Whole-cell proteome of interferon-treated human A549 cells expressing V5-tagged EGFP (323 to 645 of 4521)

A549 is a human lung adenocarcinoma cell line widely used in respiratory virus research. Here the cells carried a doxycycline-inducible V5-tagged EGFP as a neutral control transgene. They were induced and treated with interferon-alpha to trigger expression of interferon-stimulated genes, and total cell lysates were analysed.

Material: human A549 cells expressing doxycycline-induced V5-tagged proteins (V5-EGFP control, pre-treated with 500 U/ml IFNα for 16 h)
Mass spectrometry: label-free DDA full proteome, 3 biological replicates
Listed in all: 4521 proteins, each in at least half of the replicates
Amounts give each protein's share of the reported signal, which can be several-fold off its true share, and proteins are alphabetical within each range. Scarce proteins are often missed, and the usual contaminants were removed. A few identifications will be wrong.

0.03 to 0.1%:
gene name	name
AARS1	Alanine--tRNA ligase, cytoplasmic
ACAT1	Acetyl-CoA acetyltransferase, mitochondrial
ACOT2	Acyl-coenzyme A thioesterase 2, mitochondrial
AKR1A1	Aldo-keto reductase family 1 member A1
ANP32A	Acidic leucine-rich nuclear phosphoprotein 32 family member A
ANP32B	Acidic leucine-rich nuclear phosphoprotein 32 family member B
APEX1	DNA repair nuclease/redox regulator APEX1
APRT	Adenine phosphoribosyltransferase
ATIC	Bifunctional purine biosynthesis protein ATIC
ATP2A2	Sarcoplasmic/endoplasmic reticulum calcium ATPase 2
ATP5F1D	ATP synthase F(1) complex subunit delta, mitochondrial
ATP5PB	ATP synthase peripheral stalk subunit b, mitochondrial
ATP5PD	ATP synthase peripheral stalk subunit d, mitochondrial
BCAP31	B-cell receptor-associated protein 31
BOLA2	BolA-like protein 2
C5MKY8	
CA12	Carbonic anhydrase 12
CACYBP	Calcyclin-binding protein
CALU	Calumenin
CAND1	Cullin-associated NEDD8-dissociated protein 1
CAP1	Adenylyl cyclase-associated protein 1
CAPNS1	Calpain small subunit 1
CAPRIN1	Caprin-1
CAST	Calpastatin
CBR1	Carbonyl reductase [NADPH] 1
CBR3	Carbonyl reductase [NADPH] 3
CBX3	Chromobox protein homolog 3
CDC42	Cell division control protein 42 homolog
CDK1	Cyclin-dependent kinase 1
CHORDC1	Cysteine and histidine-rich domain-containing protein 1
CLTA	Clathrin light chain A
CORO1C	Coronin-1C
COX6A1	Cytochrome c oxidase subunit 6A1, mitochondrial
COX7C	Cytochrome c oxidase subunit 7C, mitochondrial
CPS1	Carbamoyl-phosphate synthase [ammonia], mitochondrial
CRYZ	Quinone oxidoreductase
CTSD	Cathepsin D
CTTN	Src substrate cortactin
CUX1	Homeobox protein cut-like 1
CYB5A	Cytochrome b5
DBI	Acyl-CoA-binding protein
DCTN3	Dynactin subunit 3
DDT/DDTL	D-dopachrome decarboxylase
DDX21	Nucleolar RNA helicase 2
DDX39B	Spliceosome RNA helicase DDX39B
DDX46	Probable ATP-dependent RNA helicase DDX46
DHX9	ATP-dependent RNA helicase A
DYNC1H1	Cytoplasmic dynein 1 heavy chain 1
DYNLL2	Dynein light chain 2, cytoplasmic
ECHS1	Enoyl-CoA hydratase, mitochondrial
EDF1	Endothelial differentiation-related factor 1
EIF1/EIF1B	Eukaryotic translation initiation factor 1
EIF2AK2	Interferon-induced, double-stranded RNA-activated protein kinase
EIF2S1	Eukaryotic translation initiation factor 2 subunit 1
EIF2S2	Eukaryotic translation initiation factor 2 subunit 2
EIF2S3	Eukaryotic translation initiation factor 2 subunit 3
EIF3A	Eukaryotic translation initiation factor 3 subunit A
EIF3F	Eukaryotic translation initiation factor 3 subunit F
EIF3G	Eukaryotic translation initiation factor 3 subunit G
EIF3K	Eukaryotic translation initiation factor 3 subunit K
EIF4B	Eukaryotic translation initiation factor 4B
EIF4H	Eukaryotic translation initiation factor 4H
EIF6	Eukaryotic translation initiation factor 6
ELOC	Elongin-C
ERH	Enhancer of rudimentary homolog
ETFB	Electron transfer flavoprotein subunit beta
FBL	rRNA 2'-O-methyltransferase fibrillarin
FKBP3	Peptidyl-prolyl cis-trans isomerase FKBP3
FKBP4	Peptidyl-prolyl cis-trans isomerase FKBP4
FSCN1	Fascin
FUBP1	Far upstream element-binding protein 1
G3BP1	Ras GTPase-activating protein-binding protein 1
GALNT2	Polypeptide N-acetylgalactosaminyltransferase 2
GCLM	Glutamate--cysteine ligase regulatory subunit
GLO1	Lactoylglutathione lyase
GLRX3	Glutaredoxin-3
GLUD1	Glutamate dehydrogenase 1, mitochondrial
GNB2	Guanine nucleotide-binding protein G(I)/G(S)/G(T) subunit beta-2
GRHPR	Glyoxylate reductase/hydroxypyruvate reductase
GSPT1	Eukaryotic peptide chain release factor GTP-binding subunit ERF3A
GSTO1	Glutathione S-transferase omega-1
H1-5	Histone H1.5
HADHA	Trifunctional enzyme subunit alpha, mitochondrial
HDGF	Hepatoma-derived growth factor
HM13	Signal peptide peptidase
HMGB2	High mobility group protein B2
HNRNPH3	Heterogeneous nuclear ribonucleoprotein H3
HNRNPM	Heterogeneous nuclear ribonucleoprotein M
HNRNPR	Heterogeneous nuclear ribonucleoprotein R
HPRT1	Hypoxanthine-guanine phosphoribosyltransferase
HSPA4	Heat shock 70 kDa protein 4
HSPH1	Heat shock protein 105 kDa
IDH3A	Isocitrate dehydrogenase [NAD] subunit alpha, mitochondrial
IFIT1	Antiviral innate immune response effector IFIT1
ILF2	Interleukin enhancer-binding factor 2
ILF3	Interleukin enhancer-binding factor 3
IMMT	MICOS complex subunit MIC60
IMPDH2	Inosine-5'-monophosphate dehydrogenase 2
IPO5	Importin-5
IPO7	Importin-7
IQGAP1	Ras GTPase-activating-like protein IQGAP1
JPT1	Jupiter microtubule associated homolog 1
KARS1	Lysine--tRNA ligase
KHDRBS1	KH domain-containing, RNA-binding, signal transduction-associated protein 1
KPNA2	Importin subunit alpha-1
LACTB2	Endoribonuclease LACTB2
LAP3	Cytosol aminopeptidase
LGALS3	Galectin-3
LRPPRC	Leucine-rich PPR motif-containing protein, mitochondrial
LTA4H	Leukotriene A-4 hydrolase
MACROH2A1	Core histone macro-H2A.1
MAP1B	Microtubule-associated protein 1B
MAPRE1	Microtubule-associated protein RP/EB family member 1
MARCKS	Myristoylated alanine-rich C-kinase substrate
MAT2A	S-adenosylmethionine synthase isoform type-2
MRPL12	Large ribosomal subunit protein bL12m
MSH6	DNA mismatch repair protein Msh6
MTHFD1	C-1-tetrahydrofolate synthase, cytoplasmic
NAMPT	Nicotinamide phosphoribosyltransferase
NAPA	Alpha-soluble NSF attachment protein
NNMT	Nicotinamide N-methyltransferase
NOLC1	Nucleolar and coiled-body phosphoprotein 1
NPEPPS	Puromycin-sensitive aminopeptidase
NUTF2	Nuclear transport factor 2
OAS3	2'-5'-oligoadenylate synthase 3
PAICS	Bifunctional phosphoribosylaminoimidazole carboxylase/phosphoribosylaminoimidazole succinocarboxamide synthetase
PCBD1	Pterin-4-alpha-carbinolamine dehydratase
PDCD5	Programmed cell death protein 5
PDLIM1	PDZ and LIM domain protein 1
PDLIM5	PDZ and LIM domain protein 5
PDXK	Pyridoxal kinase
PEPD	Xaa-Pro dipeptidase
PGRMC2	Membrane-associated progesterone receptor component 2
PLGRKT	Plasminogen receptor (KT)
PLS3	Plastin-3
PON2	Serum paraoxonase/arylesterase 2
PPA1	Inorganic pyrophosphatase
PPP2CA	Serine/threonine-protein phosphatase 2A catalytic subunit alpha isoform
PPP2R1A	Serine/threonine-protein phosphatase 2A 65 kDa regulatory subunit A alpha isoform
PRDX4	Peroxiredoxin-4
PREP	Prolyl endopeptidase
PRKCSH	Glucosidase 2 subunit beta
PRKDC	DNA-dependent protein kinase catalytic subunit
PRPF19	Pre-mRNA-processing factor 19
PSMA2	Proteasome subunit alpha type-2
PSMA3	Proteasome subunit alpha type-3
PSMA4	Proteasome subunit alpha type-4
PSMA6	Proteasome subunit alpha type-6
PSMA7	Proteasome subunit alpha type-7
PSMB1	Proteasome subunit beta type-1
PSMB4	Proteasome subunit beta type-4
PSMB5	Proteasome subunit beta type-5
PSMB6	Proteasome subunit beta type-6
PSMB7	Proteasome subunit beta type-7
PSMC1	26S proteasome regulatory subunit 4
PSMC4	26S proteasome regulatory subunit 6B
PSMD2	26S proteasome non-ATPase regulatory subunit 2
PSMD7	26S proteasome non-ATPase regulatory subunit 7
PSME3	Proteasome activator complex subunit 3
PTGR1	Prostaglandin reductase 1
PYGB	Glycogen phosphorylase, brain form
RAB1B	Ras-related protein Rab-1B
RAB5C	Ras-related protein Rab-5C
RAC1/RAC2	Ras-related C3 botulinum toxin substrate 1
RAD23B	UV excision repair protein RAD23 homolog B
RANBP1	Ran-specific GTPase-activating protein
RANBP2	E3 SUMO-protein ligase RanBP2
RAP1B/RAP1BL	Ras-related protein Rap-1b
RBBP7	Histone-binding protein RBBP7
RBL1	Retinoblastoma-like protein 1
RBM14	RNA-binding protein 14
RBM3	RNA-binding protein 3
RBMX	RNA-binding motif protein, X chromosome
RCN1	Reticulocalbin-1
RDX	Radixin
RHOA	Transforming protein RhoA
RNH1	Ribonuclease inhibitor
RPL21	Large ribosomal subunit protein eL21
RPL32	Large ribosomal subunit protein eL32
RPL34	Large ribosomal subunit protein eL34
RPL35A	Large ribosomal subunit protein eL33
RPL36	Large ribosomal subunit protein eL36
RPL36A	Large ribosomal subunit protein eL42
RPL38	Large ribosomal subunit protein eL38
RPL9	Large ribosomal subunit protein uL6
RPN1	Dolichyl-diphosphooligosaccharide--protein glycosyltransferase subunit 1
RPN2	Dolichyl-diphosphooligosaccharide--protein glycosyltransferase subunit 2
RPS27L	Ribosomal protein eS27-like
RPS29	Small ribosomal subunit protein uS14
RRBP1	Ribosome-binding protein 1
SDHA	Succinate dehydrogenase [ubiquinone] flavoprotein subunit, mitochondrial
SEPTIN9	Septin-9
SERPINH1	Serpin H1
SF3A3	Splicing factor 3A subunit 3
SHMT2	Serine hydroxymethyltransferase, mitochondrial
SLC1A5	Neutral amino acid transporter B(0)
SLC25A3	Solute carrier family 25 member 3
SLC25A6	ADP/ATP translocase 3
SLC5A6	Sodium-dependent multivitamin transporter
SLIRP	SRA stem-loop-interacting RNA-binding protein, mitochondrial
SMC3	Structural maintenance of chromosomes protein 3
SND1	Staphylococcal nuclease domain-containing protein 1
SNRPD2	Small nuclear ribonucleoprotein Sm D2
SNRPD3	Small nuclear ribonucleoprotein Sm D3
SNRPE	Small nuclear ribonucleoprotein E
SNRPG/SNRPGP15	Small nuclear ribonucleoprotein G
SPATS2L	SPATS2-like protein
SPTBN1	Spectrin beta chain, non-erythrocytic 1
SPTLC1	Serine palmitoyltransferase 1
SQOR	Sulfide:quinone oxidoreductase, mitochondrial
SQSTM1	Sequestosome-1
SRP14	Signal recognition particle 14 kDa protein
SRSF1	Serine/arginine-rich splicing factor 1
SRSF3	Serine/arginine-rich splicing factor 3
SRSF6	Serine/arginine-rich splicing factor 6
SRSF7	Serine/arginine-rich splicing factor 7
SSB	Lupus La protein
SSBP1	Single-stranded DNA-binding protein, mitochondrial
ST13/ST13P5/ST13P4	Hsc70-interacting protein
STOML2	Stomatin-like protein 2, mitochondrial
STRAP	Serine-threonine kinase receptor-associated protein
SUB1	Activated RNA polymerase II transcriptional coactivator p15
TBCA	Tubulin-specific chaperone A
TBCB	Tubulin-folding cofactor B
TLN1	Talin-1
TMED10	Transmembrane emp24 domain-containing protein 10
TMEM245	Transmembrane protein 245
TPD52L2	Tumor protein D54
TPM1	Tropomyosin alpha-1 chain
TPM2	Tropomyosin beta chain
TRAM1	Translocating chain-associated membrane protein 1
TRIM28	Transcription intermediary factor 1-beta
TUBA1C	Tubulin alpha-1C chain
TUBA4A	Tubulin alpha-4A chain
TUBB3	Tubulin beta-3 chain
TXNDC17	Thioredoxin domain-containing protein 17
UBA1	Ubiquitin-like modifier-activating enzyme 1
UBE2I	SUMO-conjugating enzyme UBC9
UBE2L3/UBE2L5	Ubiquitin-conjugating enzyme E2 L3
UBE2N	Ubiquitin-conjugating enzyme E2 N
UQCRC1	Cytochrome b-c1 complex subunit 1, mitochondrial
UQCRC2	Cytochrome b-c1 complex subunit 2, mitochondrial
UQCRFS1/UQCRFS1P1	Cytochrome b-c1 complex subunit Rieske, mitochondrial
VAPA	Vesicle-associated membrane protein-associated protein A
VPS29	Vacuolar protein sorting-associated protein 29
WDR1	WD repeat-containing protein 1
XRCC5	X-ray repair cross-complementing protein 5
YWHAH	14-3-3 protein eta

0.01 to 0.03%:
symbol	name
ACTR3	Actin-related protein 3
ALDH2	Aldehyde dehydrogenase, mitochondrial
APMAP	Adipocyte plasma membrane-associated protein
ARF4	ADP-ribosylation factor 4
ARPC1B	Actin-related protein 2/3 complex subunit 1B
ARPC4	Actin-related protein 2/3 complex subunit 4
ATP5PO	ATP synthase peripheral stalk subunit OSCP, mitochondrial
BAZ1A	Bromodomain adjacent to zinc finger domain protein 1A
CAPZA2	F-actin-capping protein subunit alpha-2
CAPZB	F-actin-capping protein subunit beta
CARHSP1	Calcium-regulated heat-stable protein 1
CDC37	Hsp90 co-chaperone Cdc37
COX6B1	Cytochrome c oxidase subunit 6B1
COX6C	Cytochrome c oxidase subunit 6C
CSNK2A1/CSNK2A3	Casein kinase II subunit alpha
DDOST	Dolichyl-diphosphooligosaccharide--protein glycosyltransferase 48 kDa subunit
DDX17	Probable ATP-dependent RNA helicase DDX17
DLST	Dihydrolipoyllysine-residue succinyltransferase component of 2-oxoglutarate dehydrogenase complex, mitochondrial
DPP3	Dipeptidyl peptidase 3
DYNC1I2	Cytoplasmic dynein 1 intermediate chain 2
EBP	3-beta-hydroxysteroid-Delta(8),Delta(7)-isomerase
EFTUD2	116 kDa U5 small nuclear ribonucleoprotein component
EIF3I	Eukaryotic translation initiation factor 3 subunit I
EIF3M	Eukaryotic translation initiation factor 3 subunit M
ENO2	Gamma-enolase
EPRS1	Bifunctional glutamate/proline--tRNA ligase
ERP29	Endoplasmic reticulum resident protein 29
ESD	S-formylglutathione hydrolase
FEN1	Flap endonuclease 1
GCN1	Stalled ribosome sensor GCN1
HADHB	Trifunctional enzyme subunit beta, mitochondrial
HLA-C	HLA class I histocompatibility antigen, C alpha chain
HMGB3	High mobility group protein B3
IARS1	Isoleucine--tRNA ligase, cytoplasmic
IFIT3	Interferon-induced protein with tetratricopeptide repeats 3
IGF2BP1	Insulin-like growth factor 2 mRNA-binding protein 1
LAMP2	Lysosome-associated membrane glycoprotein 2
LMNB1	Lamin-B1
LMNB2	Lamin-B2
MTPN	Myotrophin
MTUS1	Microtubule-associated tumor suppressor 1
MVP	Major vault protein
NDUFA4	Cytochrome c oxidase subunit NDUFA4
NEDD8	Ubiquitin-like protein NEDD8
OTUB1	Ubiquitin thioesterase OTUB1
PAFAH1B3	Platelet-activating factor acetylhydrolase IB subunit alpha1
PELP1	Proline-, glutamic acid- and leucine-rich protein 1
PFAS	Phosphoribosylformylglycinamidine synthase
PGRMC1	Membrane-associated progesterone receptor component 1
POR	NADPH--cytochrome P450 reductase
PPP1CA	Serine/threonine-protein phosphatase PP1-alpha catalytic subunit
PSAP	Prosaposin
PSAT1	Phosphoserine aminotransferase
PSMC2	26S proteasome regulatory subunit 7
PSMC5	26S proteasome regulatory subunit 8
PSMD12	26S proteasome non-ATPase regulatory subunit 12
RARS1	Arginine--tRNA ligase, cytoplasmic
RNF20	E3 ubiquitin-protein ligase BRE1A
RPS24	Small ribosomal subunit protein eS24
RTRAF	RNA transcription, translation and transport factor protein
RUVBL1	RuvB-like 1
RUVBL2	RuvB-like 2
SERPINB1	Leukocyte elastase inhibitor
SH3BGRL3	SH3 domain-binding glutamic acid-rich-like protein 3
SNRNP70	U1 small nuclear ribonucleoprotein 70 kDa
SNRPA	U1 small nuclear ribonucleoprotein A
STAM	Signal transducing adapter molecule 1
TARS1	Threonine--tRNA ligase 1, cytoplasmic
TFG	Protein TFG
TMPO	Lamina-associated polypeptide 2, isoform alpha
TRAP1	Heat shock protein 75 kDa, mitochondrial
U2AF2	Splicing factor U2AF 65 kDa subunit
UBE2L6	Ubiquitin/ISG15-conjugating enzyme E2 L6
UGP2	UTP--glucose-1-phosphate uridylyltransferase
YBX3	Y-box-binding protein 3